**Rpl27a (Large ribosomal subunit protein uL15), Mus musculus [P14115] (entries 1 to 274 of 549)**

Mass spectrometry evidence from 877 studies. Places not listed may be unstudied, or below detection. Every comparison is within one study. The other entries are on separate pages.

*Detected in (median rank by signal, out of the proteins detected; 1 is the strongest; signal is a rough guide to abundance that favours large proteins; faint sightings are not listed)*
- pluripotent stem cells [no. 29 of 7000 (1 study)]
- intestinal crypts [no. 31 of 3800 (2 studies, 30 to 32)]
- IMG microglial cells [no. 44 of 7700 (2 studies, 17 to 72)]
- BMA3.1A7 cells [no. 38 of 5500 (1 study)]
- lung adenocarcinoma cells [no. 39 of 5500 (1 study)]
- MEF cells [no. 40 of 5100 (1 study)]
- tenocytes [no. 51 of 6200 (1 study)]
- C2C12 cells [no. 52 of 6100 (2 studies, 28 to 76)]
- Paneth cells (Mus musculus with Salmonella enterica) [no. 48 of 4600 (1 study)]
- cardiac outflow tract [no. 59 of 6200 (1 study)]
- Paneth cells [no. 51 of 4600 (1 study)]
- inhibitory forebrain neurons [no. 55 of 3800 (1 study)]
- neuroblastoma tumor [no. 90 of 8200 (2 studies, 40 to 140)]
- AML12 cells [no. 69 of 4100 (3 studies, 37 to 550)]
- Hoxb8 progenitor cells [no. 78 of 4800 (1 study)]
- large intestine [no. 98 of 7300 (1 study)]
- C2C12 myotubes [no. 71 of 3700 (4 studies, 7 to 400)]
- CGR8 cells [no. 91 of 6000 (1 study)]
- paw skin [no. 100 of 6900 (2 studies, 91 to 110)]
- kidney glomerulus [no. 120 of 8800 (1 study)]
- pancreas [no. 110 of 7000 (3 studies, 56 to 250)]
- macrophages [no. 100 of 5500 (2 studies, 75 to 120)]
- stomach [no. 120 of 7700 (3 studies, 120 to 330)]
- Neuro-2a cells [no. 100 of 5200 (4 studies, 36 to 210)]
- gonadal white adipocytes [no. 120 of 7600 (1 study)]
- immortalized bone marrow-derived macrophages [no. 95 of 4400 (5 studies, 80 to 210)]
- pancreatic epithelial cells [no. 110 of 5400 (1 study)]
- Pfa1 embryonic fibroblasts [no. 64 of 1900 (1 study)]
- jejunum [no. 110 of 5400 (3 studies, 36 to 380)]
- small cell lung cancer cells [no. 110 of 5700 (1 study)]
- Hoxb8-derived macrophages [no. 110 of 5100 (2 studies, 73 to 140)]
- Pfa1 cells [no. 97 of 4100 (1 study)]
- intestinal epithelial cells [no. 130 of 7300 (1 study)]
- MIN6 cells [no. 140 of 8300 (1 study)]
- spinal cord macrophages [no. 150 of 8400 (1 study)]
- BV-2 cells [no. 130 of 6000 (5 studies, 84 to 280)]
- small intestine epithelium [no. 110 of 4200 (2 studies, 66 to 160)]
- cecal submucosal edema [no. 77 of 2100 (1 study)]
- hematopoietic progenitor cells [no. 140 of 6600 (1 study)]
- γδT17 cells [no. 140 of 6100 (1 study)]
- Hepa 1-6 cells [no. 160 of 7800 (1 study)]
- spleen [no. 150 of 6300 (12 studies, middle half 71 to 340)]
- activated T cells [no. 89 of 2300 (1 study)]
- midbrain [no. 140 of 5100 (1 study)]
- somites [no. 170 of 7500 (1 study)]
- CD8+ T cells [no. 160 of 6500 (15 studies, middle half 140 to 220)]
- embryonic stem cells [no. 140 of 4900 (26 studies, middle half 80 to 210)]
- preCFU-E bone marrow progenitors [no. 140 of 4400 (1 study)]
- peritoneal macrophages [no. 170 of 6800 (1 study)]
- hippocampal neurons [no. 180 of 7300 (2 studies, 71 to 300)]
- bEnd.3 cells [no. 160 of 5300 (2 studies, 69 to 240)]
- RAW264.7 cells [no. 130 of 3800 (6 studies, 42 to 240)]
- head [no. 170 of 5800 (1 study)]
- embryonic fibroblasts [no. 150 of 4800 (26 studies, middle half 94 to 310)]
- mammary tumor cells [no. 120 of 2800 (2 studies, 30 to 200)]
- mIMCD-3 cells [no. 160 of 5100 (2 studies, 30 to 290)]
- calvarial osteoblasts [no. 160 of 4800 (1 study)]
- liver-recruited macrophages [no. 160 of 4600 (1 study)]
- posterior presomitic mesoderm [no. 200 of 7400 (1 study)]
- anterior presomitic mesoderm [no. 200 of 7500 (1 study)]
- splenic red pulp macrophages [no. 190 of 6400 (1 study)]
- cytotoxic T cells [no. 200 of 6600 (5 studies, 170 to 290)]
- pancreatic cancer cells [no. 210 of 7100 (1 study)]
- J774A.1 cells [no. 140 of 3200 (2 studies, 98 to 180)]
- leukemia stem cells [no. 200 of 6100 (2 studies, 140 to 250)]
- 3T3-L1 adipocytes [no. 140 of 3000 (1 study)]
- mast cells [no. 210 of 6600 (1 study)]
- cultured microglia [no. 220 of 7000 (1 study)]
- activated B cells [no. 230 of 7800 (2 studies, 180 to 290)]
- glomerulus [no. 170 of 4200 (5 studies, 52 to 690)]
- gastruloids [no. 190 of 5000 (1 study)]
- hippocampal CA pyramidal cell layer [no. 160 of 3800 (1 study)]
- primary myoblasts [no. 190 of 5000 (2 studies, 130 to 250)]
- embryonic cerebral cortex [no. 220 of 6200 (2 studies, 210 to 230)]
- neural stem cells [no. 180 of 4000 (3 studies, 110 to 330)]
- bone marrow-derived macrophages (Mus musculus with Mycobacterium avium) [no. 130 of 2100 (1 study)]
- lineage-negative bone marrow cells [no. 180 of 4000 (1 study)]
- muscle stem cells [no. 220 of 5900 (2 studies, 24 to 420)]
- neocortex [no. 210 of 5100 (1 study)]
- bone marrow [no. 160 of 2600 (5 studies, 57 to 940)]
- CLU177 cells [no. 200 of 4100 (1 study)]
- embryo [no. 230 of 5400 (2 studies, 170 to 290)]
- gonadal adipose tissue [no. 260 of 6400 (1 study)]
- hepatoma cells [no. 300 of 8600 (1 study)]
- C2C12 myoblasts [no. 140 of 1700 (1 study)]
- Hoxb8-derived neutrophils [no. 210 of 3900 (1 study)]
- primary neurons [no. 240 of 5000 (2 studies, 140 to 340)]
- thoracic aorta [no. 320 of 7900 (1 study)]
- blood progenitor cells [no. 320 of 8300 (1 study)]
- natural killer cells [no. 240 of 4600 (2 studies, 57 to 430)]
- adipose tissue [no. 290 of 6500 (1 study)]
- pancreatic islets [no. 280 of 5500 (7 studies, 74 to 990)]
- RIL-175 cells [no. 160 of 1900 (1 study)]
- thymus [no. 330 of 7800 (3 studies, 59 to 1500)]
- GT1-7 cells [no. 230 of 3700 (1 study)]
- fetal liver HSPCs [no. 230 of 3800 (1 study)]
- dorsal root ganglion [no. 340 of 7900 (3 studies, 150 to 1300)]
- bone marrow-derived macrophages [no. 230 of 3600 (13 studies, middle half 120 to 590)]
- retinal progenitor cells [no. 270 of 4700 (1 study)]
- calvaria [no. 270 of 4600 (1 study)]
- subcutaneous white adipose tissue [no. 310 of 6100 (3 studies, 270 to 530)]
- dentate gyrus granule cell layer [no. 250 of 3700 (1 study)]
- Ba/F3 cells [no. 280 of 4900 (3 studies, 250 to 400)]
- cortical neurons [no. 280 of 4900 (9 studies, middle half 180 to 390)]
- NIH-3T3 cells [no. 270 of 4100 (10 studies, middle half 200 to 360)]
- colon (Mus musculus with Citrobacter rodentium) [no. 290 of 4700 (1 study)]
- kidney tubules [no. 330 of 6100 (2 studies, 300 to 360)]
- CT26 cells [no. 200 of 2100 (1 study)]
- morula [no. 240 of 3300 (3 studies, 230 to 1100)]
- microglia [no. 320 of 5600 (10 studies, middle half 200 to 610)]
- peritoneal exudate cells [no. 300 of 4700 (1 study)]
- cerebellum [no. 290 of 4500 (10 studies, middle half 200 to 530)]
- skin [no. 220 of 2600 (4 studies, 80 to 690)]
- MPC3 cells [no. 220 of 2500 (1 study)]
- CD4+ T cells [no. 340 of 6100 (9 studies, middle half 260 to 510)]
- cancer-associated fibroblasts [no. 330 of 5500 (1 study)]
- intestinal organoids [no. 310 of 4600 (3 studies, 300 to 440)]
- iKras PDAC cells [no. 330 of 5100 (1 study)]
- oocytes [no. 280 of 3600 (4 studies, 92 to 430)]
- Renca cells [no. 140 of 920 (1 study)]
- AML cells [no. 350 of 5600 (1 study)]
- muscle-tendon junction [no. 270 of 3400 (1 study)]
- preMegE bone marrow progenitors [no. 310 of 4200 (1 study)]
- kidney medullary cells [no. 310 of 4200 (1 study)]
- LM3 cells [no. 360 of 5800 (1 study)]
- Y1 cells [no. 280 of 3400 (1 study)]
- ileum [no. 290 of 3600 (2 studies, 200 to 380)]
- T-cell blasts [no. 320 of 4100 (1 study)]
- glomeruli [no. 490 of 9700 (1 study)]
- T cells [no. 360 of 5100 (4 studies, 140 to 500)]
- reprogrammed hepatocytes [no. 310 of 3800 (1 study)]
- pre-B cells [no. 280 of 3000 (2 studies, 170 to 380)]
- tail tendon [no. 250 of 2300 (1 study)]
- immortalized macrophages [no. 310 of 3400 (2 studies, 100 to 510)]
- neural retina [no. 410 of 6200 (2 studies, 190 to 640)]
- blastocyst [no. 340 of 4200 (5 studies, 82 to 990)]
- MutuDC cells [no. 430 of 6400 (1 study)]
- late 1-cell embryo [no. 390 of 5200 (2 studies, 390 to 400)]
- E0771 cells [no. 430 of 6000 (1 study)]
- bone marrow-derived dendritic cells [no. 300 of 2900 (2 studies, 180 to 420)]
- granulosa cells [no. 320 of 3200 (1 study)]
- NCU10K cells [no. 340 of 3600 (1 study)]
- brainstem [no. 400 of 5000 (2 studies, 200 to 600)]
- spinal cord neural stem cells [no. 420 of 5400 (1 study)]
- retina [no. 380 of 4400 (13 studies, middle half 310 to 850)]
- brown adipose tissue [no. 390 of 4500 (10 studies, middle half 290 to 680)]
- marginal zone B cells [no. 410 of 4900 (1 study)]
- liver [no. 400 of 4600 (92 studies, middle half 200 to 860)]
- splenic marginal zone B cells [no. 410 of 4900 (1 study)]
- LSK hematopoietic stem and progenitor cells [no. 230 of 1500 (1 study)]
- RAW264.7 cells (Mus musculus with Streptococcus suis) [no. 310 of 2800 (1 study)]
- lung tumor-derived cells [no. 250 of 1800 (1 study)]
- distal colon [no. 460 of 6000 (1 study)]
- forebrain excitatory neurons [no. 400 of 4700 (1 study)]
- naive CD8+ T cells [no. 410 of 4700 (2 studies, 360 to 450)]
- skeletal muscle fibers [no. 230 of 1500 (3 studies, 130 to 940)]
- ileum (Mus musculus with Schistosoma mansoni) [no. 200 of 1100 (1 study)]
- intestinal juice [no. 110 of 360 (1 study)]
- osteoclasts [no. 350 of 3400 (1 study)]
- KP-1 cells [no. 360 of 3600 (1 study)]
- brain endothelial cells [no. 400 of 4300 (5 studies, 390 to 660)]
- neural progenitor cells [no. 290 of 2400 (3 studies, 72 to 460)]
- mini-oocytes [no. 470 of 6000 (1 study)]
- proximal colon [no. 470 of 5900 (1 study)]
- podocytes [no. 450 of 5500 (2 studies, 400 to 510)]
- ovary [no. 510 of 6900 (2 studies, 200 to 820)]
- lung [no. 460 of 5400 (20 studies, middle half 310 to 1100)]
- cortical GFP-negative cells [no. 400 of 3900 (2 studies, 330 to 470)]
- spleen B cells [no. 490 of 5900 (2 studies, 380 to 590)]
- blood myeloid cells [no. 500 of 6000 (1 study)]
- cornea [no. 220 of 1100 (1 study)]
- splenic CD4+ T cells [no. 270 of 1700 (1 study)]
- primary hepatocytes [no. 480 of 4900 (2 studies, 110 to 840)]
- round spermatids [no. 530 of 6100 (2 studies, 390 to 670)]
- spermatocytes [no. 570 of 7000 (1 study)]
- left atrium [no. 500 of 5300 (2 studies, 190 to 810)]
- alveolar macrophages [no. 440 of 4000 (1 study)]
- colon [no. 400 of 3300 (12 studies, middle half 270 to 510)]
- 8-cell embryo [no. 430 of 3900 (2 studies, 310 to 550)]
- colon epithelium (Mus musculus with Citrobacter rodentium) [no. 550 of 6300 (1 study)]
- MC3T3 cells [no. 150 of 480 (1 study)]
- spleen T cells [no. 400 of 3300 (1 study)]
- right ventricle [no. 490 of 4800 (4 studies, 230 to 980)]
- frontal cortex [no. 460 of 4200 (3 studies, 420 to 1400)]
- lens [no. 400 of 3100 (2 studies, 320 to 480)]
- MII oocytes [no. 520 of 5200 (3 studies, 310 to 800)]
- tibialis anterior muscle [no. 320 of 2000 (3 studies, 150 to 670)]
- right atrium [no. 540 of 5500 (2 studies, 180 to 900)]
- urinary catheter (Mus musculus with Enterococcus faecalis) [no. 86 of 140 (1 study)]
- prostate [no. 410 of 3100 (2 studies, 160 to 670)]
- fibroblasts [no. 600 of 6400 (2 studies, 320 to 880)]
- B16-F10 cells [no. 650 of 7400 (1 study)]
- saliva [no. 400 of 2700 (1 study)]
- skeletal muscle [no. 440 of 3200 (14 studies, middle half 300 to 520)]
- Purkinje cells [no. 390 of 2600 (1 study)]
- testis [no. 560 of 5200 (9 studies, middle half 420 to 810)]
- late 2-cell embryo [no. 560 of 5200 (2 studies, 530 to 590)]
- pelvis [no. 610 of 6100 (1 study)]
- PMJ2-R cells [no. 150 of 370 (1 study)]
- circle of Willis [no. 490 of 4000 (1 study)]
- epididymal white adipose tissue [no. 540 of 4800 (5 studies, 260 to 1900)]
- spermatogonia [no. 610 of 5900 (2 studies, 430 to 780)]
- left ventricle [no. 540 of 4700 (6 studies, 220 to 1200)]
- forepaw [no. 480 of 3500 (1 study)]
- glomerular endothelial cells [no. 510 of 4000 (1 study)]
- gastric epithelial cells [no. 530 of 4400 (1 study)]
- cortical projection neurons [no. 310 of 1400 (1 study)]
- bone marrow monocytes [no. 530 of 4100 (1 study)]
- soleus muscle [no. 560 of 4500 (6 studies, 380 to 1000)]
- bone marrow-derived dendritic cells (Mus musculus with Murine coronavirus) [no. 420 of 2600 (1 study)]
- nucleus pulposus [no. 550 of 4300 (1 study)]
- bone marrow inflammatory monocytes [no. 700 of 6700 (1 study)]
- forearm bone [no. 690 of 6400 (1 study)]
- EpH4 cells [no. 370 of 1800 (1 study)]
- tendon [no. 410 of 2300 (3 studies, 110 to 750)]
- back skin dermis [no. 380 of 1900 (1 study)]
- bone marrow stromal cells [no. 250 of 800 (1 study)]
- liver sinusoidal endothelial cells [no. 700 of 6500 (1 study)]
- preosteoclasts [no. 660 of 5600 (1 study)]
- periodontal ligament [no. 200 of 500 (1 study)]
- olfactory bulb [no. 540 of 3600 (3 studies, 500 to 680)]
- cecum [no. 580 of 4200 (1 study)]
- germinal vesicle oocytes [no. 550 of 3800 (2 studies, 420 to 680)]
- back skin [no. 550 of 3600 (1 study)]
- colon crypt stem cells [no. 360 of 1600 (1 study)]
- induced regulatory T cells [no. 560 of 3800 (1 study)]
- hematopoietic stem cells [no. 360 of 1500 (3 studies, 120 to 390)]
- abscess interface (Mus musculus with Staphylococcus aureus) [no. 440 of 2200 (1 study)]
- reticulocytes [no. 420 of 2000 (1 study)]
- pericytes [no. 680 of 5000 (1 study)]
- mesangial cells [no. 560 of 3500 (1 study)]
- full-grown oocytes [no. 560 of 3200 (2 studies, 470 to 660)]
- kidney [no. 710 of 5100 (26 studies, middle half 380 to 1000)]
- suprachiasmatic nucleus [no. 390 of 1500 (1 study)]
- activated splenocytes [no. 720 of 5000 (1 study)]
- kidney (Mus musculus with Mouse kidney parvovirus) [no. 460 of 2100 (1 study)]
- peritoneal mast cells [no. 700 of 4700 (1 study)]
- visceral adipose tissue [no. 820 of 6300 (2 studies, 590 to 1000)]
- bone marrow neutrophils [no. 630 of 3700 (4 studies, 280 to 1300)]
- colonic mucus [no. 410 of 1500 (1 study)]
- colon absorptive progenitor cells [no. 430 of 1600 (1 study)]
- aortic root [no. 530 of 2400 (1 study)]
- bone marrow pro/pre-B cells [no. 700 of 4200 (1 study)]
- oocytes and preimplantation embryos [no. 560 of 2600 (1 study)]
- intestine [no. 850 of 6000 (4 studies, 150 to 2200)]
- colon epithelial cells [no. 750 of 4700 (5 studies, 230 to 1600)]
- hippocampal slice culture [no. 460 of 1800 (1 study)]
- aorta [no. 660 of 3600 (5 studies, 470 to 980)]
- prefrontal cortex [no. 870 of 6200 (3 studies, 770 to 1900)]
- dentate gyrus [no. 680 of 3800 (2 studies, 240 to 1100)]
- kidney abscess (Mus musculus with Staphylococcus aureus) [no. 510 of 2100 (1 study)]
- gastrocnemius muscle [no. 620 of 3100 (6 studies, 290 to 780)]
- submandibular gland [no. 710 of 3900 (1 study)]
- muscle satellite cells [no. 600 of 2700 (1 study)]
- mixed forebrain culture [no. 670 of 3300 (1 study)]
- heart [no. 710 of 3600 (31 studies, middle half 490 to 1100)]
- spinal cord stem cell cultures [no. 820 of 4900 (1 study)]
- blood basophils [no. 720 of 3700 (1 study)]
- KPK cells [no. 710 of 3700 (1 study)]
- pancreatic cancer organoids [no. 850 of 5100 (1 study)]
- J774A.1 cells (Mus musculus with Mycobacterium smegmatis) [no. 250 of 430 (1 study)]
- TtT/GF cells [no. 530 of 2000 (1 study)]
- astrocytes [no. 990 of 6800 (2 studies, 910 to 1100)]
- colon secretory progenitor cells [no. 400 of 1100 (1 study)]
- trachea [no. 430 of 1300 (1 study)]
- subcutaneous adipose tissue [no. 960 of 6200 (2 studies, 560 to 1400)]
- activated CD4+ T cells [no. 830 of 4600 (2 studies, 780 to 880)]
- pulmonary artery smooth muscle cells [no. 580 of 2200 (1 study)]
- amniotic fluid [no. 280 of 530 (1 study)]
- striatum [no. 890 of 4900 (10 studies, middle half 530 to 1600)]
- ear dermis [no. 560 of 2000 (1 study)]
- sciatic nerve [no. 1000 of 6400 (5 studies, 430 to 1900)]
- extensor digitorum longus muscle [no. 750 of 3400 (2 studies, 480 to 1000)]
- intestinal dendritic cells [no. 310 of 580 (1 study)]